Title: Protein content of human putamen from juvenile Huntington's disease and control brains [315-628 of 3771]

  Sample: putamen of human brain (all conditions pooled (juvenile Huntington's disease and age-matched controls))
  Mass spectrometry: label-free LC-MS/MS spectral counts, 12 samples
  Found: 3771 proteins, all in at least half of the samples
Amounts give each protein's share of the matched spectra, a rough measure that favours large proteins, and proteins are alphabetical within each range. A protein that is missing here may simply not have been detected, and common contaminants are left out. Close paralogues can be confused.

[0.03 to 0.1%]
  AAK1 (AP2-associated protein kinase 1)
  ABHD10 (Palmitoyl-protein thioesterase ABHD10, mitochondrial)
  ACAA2 (3-ketoacyl-CoA thiolase, mitochondrial)
  ACADVL (Very long-chain specific acyl-CoA dehydrogenase, mitochondrial)
  ACO1 (Cytoplasmic aconitate hydratase)
  ACTR1A (Alpha-centractin)
  ACTR1B (Beta-centractin)
  ADH5 (Alcohol dehydrogenase class-3)
  AGL (Glycogen debranching enzyme)
  AHCY (Adenosylhomocysteinase)
  AK1 (Adenylate kinase isoenzyme 1)
  AK3 (GTP:AMP phosphotransferase AK3, mitochondrial)
  AK4 (Adenylate kinase 4, mitochondrial)
  AKR1A1 (Aldo-keto reductase family 1 member A1)
  AKR7A2 (Aflatoxin B1 aldehyde reductase member 2)
  ALAD (Delta-aminolevulinic acid dehydratase)
  ALCAM (CD166 antigen)
  ANXA1 (Annexin A1)
  ANXA7 (Annexin A7)
  AP2B1 (AP-2 complex subunit beta)
  AP3D1 (AP-3 complex subunit delta-1)
  APOA1 (Apolipoprotein A-I)
  APOE (Apolipoprotein E)
  APP (Amyloid-beta precursor protein)
  AQP4 (Aquaporin-4)
  ARHGAP1 (Rho GTPase-activating protein 1)
  ARHGEF2 (Rho guanine nucleotide exchange factor 2)
  ARPC1A (Actin-related protein 2/3 complex subunit 1A)
  ARPC2 (Actin-related protein 2/3 complex subunit 2)
  ASPA (Aspartoacylase)
  ATP1A2 (Sodium/potassium-transporting ATPase subunit alpha-2)
  ATP5F1C (ATP synthase F(1) complex subunit gamma, mitochondrial)
  ATP5PB (ATP synthase peripheral stalk subunit b, mitochondrial)
  ATP5PD (ATP synthase peripheral stalk subunit d, mitochondrial)
  ATP6V0D1 (V-type proton ATPase subunit d 1)
  ATP6V1D (V-type proton ATPase subunit D)
  ATP6V1E1 (V-type proton ATPase subunit E 1)
  ATP8A1 (Phospholipid-transporting ATPase IA)
  BLVRB (Flavin reductase (NADPH))
  C4B (Complement C4-B)
  CAB39 (Calcium-binding protein 39)
  CADM2 (Cell adhesion molecule 2)
  CADM4 (Cell adhesion molecule 4)
  CALB1 (Calbindin)
  CAND1 (Cullin-associated NEDD8-dissociated protein 1)
  CAP2 (Adenylyl cyclase-associated protein 2)
  CAPN1 (Calpain-1 catalytic subunit)
  CAPN2 (Calpain-2 catalytic subunit)
  CAPNS1 (Calpain small subunit 1)
  CAPZA1 (F-actin-capping protein subunit alpha-1)
  CAPZA2 (F-actin-capping protein subunit alpha-2)
  CAPZB (F-actin-capping protein subunit beta)
  CARS1 (Cysteine--tRNA ligase, cytoplasmic)
  CAT (Catalase)
  CCT6A (T-complex protein 1 subunit zeta)
  CD9 (CD9 antigen)
  CDH2 (Cadherin-2)
  CDK5 (Cyclin-dependent kinase 5)
  CFL2 (Cofilin-2)
  CHL1 (Neural cell adhesion molecule L1-like protein)
  CLIP2 (CAP-Gly domain-containing linker protein 2)
  CLTB (Clathrin light chain B)
  CLU (Clusterin)
  CMPK1 (UMP-CMP kinase)
  CNTNAP2 (Contactin-associated protein-like 2)
  COX4I1 (Cytochrome c oxidase subunit 4 isoform 1, mitochondrial)
  COX5A (Cytochrome c oxidase subunit 5A, mitochondrial)
  CPNE5 (Copine-5)
  CPNE6 (Copine-6)
  CRIP2 (Cysteine-rich protein 2)
  CRKL (Crk-like protein)
  CRYL1 (Lambda-crystallin homolog)
  CRYM (Ketimine reductase mu-crystallin)
  CRYZ (Quinone oxidoreductase)
  CSDE1 (Cold shock domain-containing protein E1)
  CSE1L (Exportin-2)
  CSRP1 (Cysteine and glycine-rich protein 1)
  CYC1 (Cytochrome c1, heme protein, mitochondrial)
  CYCS (Cytochrome c)
  DARS1 (Aspartate--tRNA ligase, cytoplasmic)
  DBN1 (Drebrin)
  DDB1 (DNA damage-binding protein 1)
  DECR1 (2,4-dienoyl-CoA reductase [(3E)-enoyl-CoA-producing], mitochondrial)
  DHX9 (ATP-dependent RNA helicase A)
  DLST (Dihydrolipoyllysine-residue succinyltransferase component of 2-oxoglutarate dehydrogenase complex, mitochondrial)
  DMTN (Dematin)
  DMXL2 (DmX-like protein 2)
  DNAJA1 (DnaJ homolog subfamily A member 1)
  DNAJC5 (DnaJ homolog subfamily C member 5)
  DYNC1I1 (Cytoplasmic dynein 1 intermediate chain 1)
  DYNC1I2 (Cytoplasmic dynein 1 intermediate chain 2)
  DYNC1LI1 (Cytoplasmic dynein 1 light intermediate chain 1)
  DYNC1LI2 (Cytoplasmic dynein 1 light intermediate chain 2)
  ECHS1 (Enoyl-CoA hydratase, mitochondrial)
  EEA1 (Early endosome antigen 1)
  EEF1A2 (Elongation factor 1-alpha 2)
  EEF1G (Elongation factor 1-gamma)
  EHD1 (EH domain-containing protein 1)
  EIF4A1 (Eukaryotic initiation factor 4A-I)
  EIF5A (Eukaryotic translation initiation factor 5A-1)
  ENDOD1 (Endonuclease domain-containing 1 protein)
  ENPP6 (Glycerophosphocholine cholinephosphodiesterase ENPP6)
  EPHX1 (Epoxide hydrolase 1)
  ERMN (Ermin)
  ESD (S-formylglutathione hydrolase)
  ETFA (Electron transfer flavoprotein subunit alpha, mitochondrial)
  ETFB (Electron transfer flavoprotein subunit beta)
  FABP3 (Fatty acid-binding protein, heart)
  FABP5 (Fatty acid-binding protein 5)
  FARSA (Phenylalanine--tRNA ligase alpha subunit)
  FARSB (Phenylalanine--tRNA ligase beta subunit)
  FBXO2 (F-box only protein 2)
  FGA (Fibrinogen alpha chain)
  FGB (Fibrinogen beta chain)
  FGG (Fibrinogen gamma chain)
  FKBP4 (Peptidyl-prolyl cis-trans isomerase FKBP4)
  FLOT1 (Flotillin-1)
  FLOT2 (Flotillin-2)
  FTL (Ferritin light chain)
  GARS1 (Glycine--tRNA ligase)
  GCLC (Glutamate--cysteine ligase catalytic subunit)
  GDAP1 (Ganglioside-induced differentiation-associated protein 1)
  GLO1 (Lactoylglutathione lyase)
  GNA13 (Guanine nucleotide-binding protein subunit alpha-13)
  GNAQ (Guanine nucleotide-binding protein G(q) subunit alpha)
  GNAZ (Guanine nucleotide-binding protein G(z) subunit alpha)
  GNB2 (Guanine nucleotide-binding protein G(I)/G(S)/G(T) subunit beta-2)
  GPD1 (Glycerol-3-phosphate dehydrogenase [NAD(+)], cytoplasmic)
  GPX4 (Phospholipid hydroperoxide glutathione peroxidase GPX4)
  GSK3A (Glycogen synthase kinase-3 alpha)
  GSR (Glutathione reductase, mitochondrial)
  GSS (Glutathione synthetase)
  GSTM2 (Glutathione S-transferase Mu 2)
  GSTM3 (Glutathione S-transferase Mu 3)
  GSTO1 (Glutathione S-transferase omega-1)
  H4C1 (Histone H4)
  HADH (Hydroxyacyl-coenzyme A dehydrogenase, mitochondrial)
  HAGH (Hydroxyacylglutathione hydrolase, mitochondrial)
  HAPLN2 (Hyaluronan and proteoglycan link protein 2)
  HBD (Hemoglobin subunit delta)
  HEPACAM (Hepatic and glial cell adhesion molecule)
  HINT1 (Adenosine 5'-monophosphoramidase HINT1)
  HMGB1 (High mobility group protein B1)
  HNRNPA1 (Heterogeneous nuclear ribonucleoprotein A1)
  HNRNPA3 (Heterogeneous nuclear ribonucleoprotein A3)
  HNRNPH1 (Heterogeneous nuclear ribonucleoprotein H)
  HNRNPM (Heterogeneous nuclear ribonucleoprotein M)
  HNRNPR (Heterogeneous nuclear ribonucleoprotein R)
  HP (Haptoglobin)
  HP1BP3 (Heterochromatin protein 1-binding protein 3)
  HPCAL1 (Hippocalcin-like protein 1)
  HPRT1 (Hypoxanthine-guanine phosphoribosyltransferase)
  HSD17B10 (3-hydroxyacyl-CoA dehydrogenase type-2)
  HSD17B4 (Peroxisomal multifunctional enzyme type 2)
  HSDL2 (Hydroxysteroid dehydrogenase-like protein 2)
  HSPB1 (Heat shock protein beta-1)
  HSPE1 (10 kDa heat shock protein, mitochondrial)
  IARS2 (Isoleucine--tRNA ligase, mitochondrial)
  IDH3B (Isocitrate dehydrogenase [NAD] subunit beta, mitochondrial)
  IDH3G (Isocitrate dehydrogenase [NAD] subunit gamma, mitochondrial)
  ILF3 (Interleukin enhancer-binding factor 3)
  IRGQ (Immunity-related GTPase family Q protein)
  KIF5B (Kinesin-1 heavy chain)
  KTN1 (Kinectin)
  LAMB2 (Laminin subunit beta-2)
  LANCL1 (Glutathione S-transferase LANCL1)
  LASP1 (LIM and SH3 domain protein 1)
  LGALS1 (Galectin-1)
  LHPP (Phospholysine phosphohistidine inorganic pyrophosphate phosphatase)
  LMNB2 (Lamin-B2)
  LRRC47 (Leucine-rich repeat-containing protein 47)
  LSAMP (Limbic system-associated membrane protein)
  MAOA (Amine oxidase [flavin-containing] A)
  MAP2K2 (Dual specificity mitogen-activated protein kinase kinase 2)
  MAPRE3 (Microtubule-associated protein RP/EB family member 3)
  MAT2A (S-adenosylmethionine synthase isoform type-2)
  ME1 (NADP-dependent malic enzyme)
  ME3 (NADP-dependent malic enzyme, mitochondrial)
  MIF (Macrophage migration inhibitory factor)
  MT-CO2 (Cytochrome c oxidase subunit 2)
  MTCH2 (Mitochondrial carrier homolog 2)
  MVP (Major vault protein)
  MYL12B/MYL12A (Myosin regulatory light chain 12B)
  NAPA (Alpha-soluble NSF attachment protein)
  NAPG (Gamma-soluble NSF attachment protein)
  NARS1 (Asparagine--tRNA ligase, cytoplasmic)
  NAXD (ATP-dependent (S)-NAD(P)H-hydrate dehydratase)
  NAXE (NAD(P)H-hydrate epimerase)
  NCL (Nucleolin)
  NDRG1 (Protein NDRG1)
  NDUFA10 (NADH dehydrogenase [ubiquinone] 1 alpha subcomplex subunit 10, mitochondrial)
  NDUFS3 (NADH dehydrogenase [ubiquinone] iron-sulfur protein 3, mitochondrial)
  NDUFV2 (NADH dehydrogenase [ubiquinone] flavoprotein 2, mitochondrial)
  NIPSNAP1 (Protein NipSnap homolog 1)
  NIPSNAP2 (Protein NipSnap homolog 2)
  NPTN (Neuroplastin)
  NTM (Neurotrimin)
  OTUB1 (Ubiquitin thioesterase OTUB1)
  OXR1 (Oxidation resistance protein 1)
  PAFAH1B1 (Platelet-activating factor acetylhydrolase IB subunit beta)
  PAFAH1B2 (Platelet-activating factor acetylhydrolase IB subunit alpha2)
  PAFAH1B3 (Platelet-activating factor acetylhydrolase IB subunit alpha1)
  PAICS (Bifunctional phosphoribosylaminoimidazole carboxylase/phosphoribosylaminoimidazole succinocarboxamide synthetase)
  PAK1 (Serine/threonine-protein kinase PAK 1)
  PARP1 (Poly [ADP-ribose] polymerase 1)
  PCBP1 (Poly(rC)-binding protein 1)
  PCCA (Propionyl-CoA carboxylase alpha chain, mitochondrial)
  PCLO (Protein piccolo)
  PDHX (Pyruvate dehydrogenase protein X component, mitochondrial)
  PDIA4 (Protein disulfide-isomerase A4)
  PDXK (Pyridoxal kinase)
  PDXP (Chronophin)
  PEA15 (Astrocytic phosphoprotein PEA-15)
  PFN1 (Profilin-1)
  PGD (6-phosphogluconate dehydrogenase, decarboxylating)
  PGRMC1 (Membrane-associated progesterone receptor component 1)
  PHACTR1 (Phosphatase and actin regulator 1)
  PHB1 (Prohibitin 1)
  PHB2 (Prohibitin-2)
  PHF24 (PHD finger protein 24)
  PIP4K2A (Phosphatidylinositol 5-phosphate 4-kinase type-2 alpha)
  PIP5K1C (Phosphatidylinositol 4-phosphate 5-kinase type-1 gamma)
  PITPNA (Phosphatidylinositol transfer protein alpha isoform)
  PLIN3 (Perilipin-3)
  PLS3 (Plastin-3)
  PLXNA4 (Plexin-A4)
  PPFIA3 (Liprin-alpha-3)
  PPIB (Peptidyl-prolyl cis-trans isomerase B)
  PPP1CB (Serine/threonine-protein phosphatase PP1-beta catalytic subunit)
  PPP2CB (Serine/threonine-protein phosphatase 2A catalytic subunit beta isoform)
  PPP2R2A (Serine/threonine-protein phosphatase 2A 55 kDa regulatory subunit B alpha isoform)
  PPP2R5D (Serine/threonine-protein phosphatase 2A 56 kDa regulatory subunit delta isoform)
  PPP5C (Serine/threonine-protein phosphatase 5)
  PRDX3 (Thioredoxin-dependent peroxide reductase, mitochondrial)
  PRDX5 (Peroxiredoxin-5, mitochondrial)
  PREP (Prolyl endopeptidase)
  PRKACA (cAMP-dependent protein kinase catalytic subunit alpha)
  PRKCA (Protein kinase C alpha type)
  PRKDC (DNA-dependent protein kinase catalytic subunit)
  PRPS1 (Ribose-phosphate pyrophosphokinase 1)
  PSD3 (PH and SEC7 domain-containing protein 3)
  PSMD1 (26S proteasome non-ATPase regulatory subunit 1)
  PTPA (Serine/threonine-protein phosphatase 2A activator)
  PURA (Transcriptional activator protein Pur-alpha)
  RAB10 (Ras-related protein Rab-10)
  RAB14 (Ras-related protein Rab-14)
  RAB1A (Ras-related protein Rab-1A)
  RAB2A (Ras-related protein Rab-2A)
  RAB3C (Ras-related protein Rab-3C)
  RAB7A (Ras-related protein Rab-7a)
  RAC1 (Ras-related C3 botulinum toxin substrate 1)
  RAP1B (Ras-related protein Rap-1b)
  RDX (Radixin)
  RHOA (Transforming protein RhoA)
  RNH1 (Ribonuclease inhibitor)
  RPL4 (Large ribosomal subunit protein uL4)
  RPS27A (Ubiquitin-ribosomal protein eS31 fusion protein)
  RPS3 (Small ribosomal subunit protein uS3)
  RTCB (RNA-splicing ligase RtcB homolog)
  RUFY3 (Protein RUFY3)
  S100B (Protein S100-B)
  SARS1 (Serine--tRNA ligase, cytoplasmic)
  SBF1 (Myotubularin-related protein 5)
  SCG2 (Secretogranin-2)
  SEPTIN3 (Neuronal-specific septin-3)
  SFXN1 (Sideroflexin-1)
  SFXN3 (Sideroflexin-3)
  SGIP1 (SH3-containing GRB2-like protein 3-interacting protein 1)
  SHTN1 (Shootin-1)
  SKP1 (S-phase kinase-associated protein 1)
  SLC12A2 (Solute carrier family 12 member 2)
  SLC12A5 (Solute carrier family 12 member 5)
  SLC25A22 (Mitochondrial glutamate carrier 1)
  SLC25A3 (Solute carrier family 25 member 3)
  SLC4A4 (Electrogenic sodium bicarbonate cotransporter 1)
  SNCA (Alpha-synuclein)
  SNCG (Gamma-synuclein)
  SND1 (Staphylococcal nuclease domain-containing protein 1)
  SPTBN4 (Spectrin beta chain, non-erythrocytic 4)
  ST13 (Hsc70-interacting protein)
  STMN1 (Stathmin)
  STRAP (Serine-threonine kinase receptor-associated protein)
  SUCLG1 (Succinate--CoA ligase [ADP/GDP-forming] subunit alpha, mitochondrial)
  SUGT1 (Protein SGT1 homolog)
  SV2A (Synaptic vesicle glycoprotein 2A)
  SYNGAP1 (Ras/Rap GTPase-activating protein SynGAP)
  TAGLN (Transgelin)
  TAGLN3 (Transgelin-3)
  TBCD (Tubulin-specific chaperone D)
  TH (Tyrosine 3-monooxygenase)
  TJP1 (Tight junction protein 1)
  TLN2 (Talin-2)
  TMOD2 (Tropomodulin-2)
  TPPP (Tubulin polymerization-promoting protein)
  TPPP3 (Tubulin polymerization-promoting protein family member 3)
  TPT1 (Translationally-controlled tumor protein)
  TRAP1 (Heat shock protein 75 kDa, mitochondrial)
  UBA6 (Ubiquitin-like modifier-activating enzyme 6)
  UQCRB (Cytochrome b-c1 complex subunit 7)
  UQCRFS1 (Cytochrome b-c1 complex subunit Rieske, mitochondrial)
  USO1 (General vesicular transport factor p115)
  USP9X (Ubiquitin carboxyl-terminal hydrolase 9X)
  VAMP2 (Vesicle-associated membrane protein 2)
  VAPA (Vesicle-associated membrane protein-associated protein A)
  VAPB (Vesicle-associated membrane protein-associated protein B/C)
  VDAC2 (Non-selective voltage-gated ion channel VDAC2)
  VSNL1 (Visinin-like protein 1)
  WARS1 (Tryptophan--tRNA ligase, cytoplasmic)
  XPO1 (Exportin-1)
  XRCC5 (X-ray repair cross-complementing protein 5)
  XRCC6 (X-ray repair cross-complementing protein 6)
  YWHAB (14-3-3 protein beta/alpha)
  YWHAH (14-3-3 protein eta)
  YWHAQ (14-3-3 protein theta)